== Ppme1 – Protein phosphatase methylesterase 1 in Rattus norvegicus [Q4FZT2] ==

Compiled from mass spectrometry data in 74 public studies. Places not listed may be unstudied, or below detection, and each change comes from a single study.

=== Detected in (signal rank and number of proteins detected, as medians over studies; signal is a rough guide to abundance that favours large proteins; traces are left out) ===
- spermatids: #380 of 4200 (1 study)
- lateral septum: #400 of 3800 (1 study)
- spermatocytes: #450 of 4300 (1 study)
- neurointermediate lobe of pituitary: #830 of 7400 (2 studies, 610 to 1100)
- medial prefrontal cortex: #660 of 4500 (1 study)
- trigeminal ganglion: #690 of 4800 (1 study)
- cerebellar white matter: #760 of 4900 (1 study)
- neocortex: #670 of 3300 (1 study)
- cerebellum molecular layer: #860 of 5100 (1 study)
- frontal cortex: #940 of 5800 (2 studies, 720 to 1200)
- cultured neuronal cells: #1100 of 6300 (1 study)
- brain: #750 of 3200 (9 studies, middle half 730 to 930)
- INS-1E cells: #1100 of 6300 (2 studies)
- medial amygdala: #940 of 4500 (1 study)
- hippocampus: #930 of 4200 (10 studies, middle half 860 to 1000)
- PC12 cells: #860 of 3600 (3 studies, 350 to 1400)
- testis: #800 of 3000 (4 studies, 520 to 1100)
- heart primordium: #1400 of 7200 (1 study)
- spinal cord: #1200 of 5500 (4 studies, 890 to 2600)
- visual cortex: #720 of 1900 (1 study)
- cortical neurons: #980 of 3300 (2 studies, 880 to 1100)
- primitive heart tube: #1400 of 7100 (1 study)
- cerebral cortex: #1100 of 3900 (1 study)
- oligodendrocyte precursor cells: #1000 of 3400 (1 study)
- Sertoli cells: #1200 of 4400 (1 study)
- INS-1 832/13 cells: #1100 of 3200 (1 study)
- INS-1 cells: #1400 of 5000 (1 study)
- RCS cells: #1400 of 3400 (1 study)
- C6 cells: #920 of 1300 (1 study)
- astrocytes: #1500 of 3700 (1 study)
- nucleus accumbens: #2100 of 5900 (2 studies, 1500 to 2600)
- kidney: #1800 of 4000 (6 studies, 1100 to 2600)
- prostate: #1800 of 3900 (1 study)
- cardiomyocytes: #1900 of 4000 (3 studies, 1400 to 2700)
- NR8383 cells: #2400 of 6000 (1 study)
- bone marrow mesenchymal stromal cells: #2600 of 7300 (1 study)
- submandibular gland: #2300 of 4700 (1 study)
- spleen: #1700 of 2600 (1 study)
- thymus: #2100 of 3800 (1 study)
- lung: #2500 of 5100 (3 studies, 1600 to 2600)
- left atrium: #2700 of 5600 (1 study)
- cardiac fibroblasts: #1900 of 2800 (1 study)
- right atrium: #2700 of 5700 (1 study)
- left ventricle: #2700 of 5400 (1 study)
- skeletal muscle: #2200 of 3400 (1 study)
- right ventricle: #2800 of 5300 (1 study)
- glomerulus: #3000 of 6200 (1 study)
- heart: #2600 of 4500 (6 studies, 1800 to 3900)
- kidney tubules: #3200 of 5900 (1 study)
- liver: #2600 of 4100 (5 studies, 1300 to 2900)
- atrial cardiomyocytes: #2900 of 4400 (1 study)

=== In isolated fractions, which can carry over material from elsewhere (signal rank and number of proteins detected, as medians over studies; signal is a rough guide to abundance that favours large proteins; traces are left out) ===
- INS-1E cells, cytoplasm: #470 of 6800 (1 study)
- prefrontal cortex, cytosol: #240 of 1200 (2 studies, 240 to 250)
- PC12 cells, culture medium: #460 of 1900 (1 study)
- frontal cortex, synaptosomes: #950 of 6700 (1 study)

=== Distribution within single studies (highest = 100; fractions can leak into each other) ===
- brain 100, testis 70, kidney 17, lung 16, down to liver 7
- testis 100, skeletal muscle 34, kidney 33, lung 29
- fractions of INS-1E cells: cytoplasm 100, whole 31, nucleus 2, membranes 1

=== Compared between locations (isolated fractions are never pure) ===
- cytoplasm vs total lysate [Rattus norvegicus INS-1E cells]: 2.5x higher (n=3)
- membrane fraction vs total lysate [Rattus norvegicus INS-1E cells]: 36x lower (n=3)
- nucleus vs total lysate [Rattus norvegicus INS-1E cells]: 18x lower (n=3)
- liver vs brain [Rattus norvegicus]: 14x lower (n=8, technical repeats)
- testis vs liver, both fresh frozen [Rattus norvegicus]: 5.8x higher (n=4)
- testis vs kidney [Rattus norvegicus]: 3.1x higher (n=4)